# Carboxypeptidase D (CPD) in Sus scrofa

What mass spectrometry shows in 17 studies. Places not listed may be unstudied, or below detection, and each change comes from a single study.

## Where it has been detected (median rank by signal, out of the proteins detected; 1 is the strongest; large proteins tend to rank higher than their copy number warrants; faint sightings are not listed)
anterior pituitary cells  rank 160 of 6400 (1 study)
IPEC-J2 cells  rank 440 of 2000 (1 study)
IPEC-J2 cells (Sus scrofa with Salmonella enterica)  rank 530 of 2100 (1 study)
cerebrospinal fluid  rank 340 of 740 (1 study)
pituitary gland  rank 1000 of 6400 (1 study)
pancreatic ductal organoids  rank 1200 of 8300 (1 study)
sperm  rank 550 of 1300 (1 study)
granulosa cells  rank 1000 of 3700 (2 studies, 970 to 1100)
pancreas  rank 1500 of 6500 (2 studies, 1400 to 1500)
stomach fundus  rank 940 of 2400 (1 study)
ileum  rank 1300 of 3300 (1 study)
cecum  rank 1400 of 3500 (1 study)
liver  rank 1900 of 5600 (1 study)
sperm  rank 1100 of 1700 (1 study)
distal colon  rank 1500 of 3200 (1 study)
endometrium  rank 1900 of 5100 (1 study)
caudate nucleus  rank 2000 of 5100 (1 study)
stomach pylorus  rank 1700 of 3000 (1 study)
left atrium  rank 2600 of 5200 (1 study)
right atrium  rank 2900 of 5200 (1 study)
cerebral cortex  rank 2900 of 4600 (1 study)
left ventricle  rank 3200 of 5000 (1 study)
right ventricle  rank 3300 of 5000 (1 study)
lung  rank 3900 of 6100 (1 study)

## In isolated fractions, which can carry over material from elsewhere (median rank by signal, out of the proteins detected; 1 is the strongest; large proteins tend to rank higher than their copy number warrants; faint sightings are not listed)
gastric parietal cells, stimulation-associated vesicles  rank 410 of 2400 (1 study)
gastric parietal cells, tubulovesicles  rank 420 of 2400 (1 study)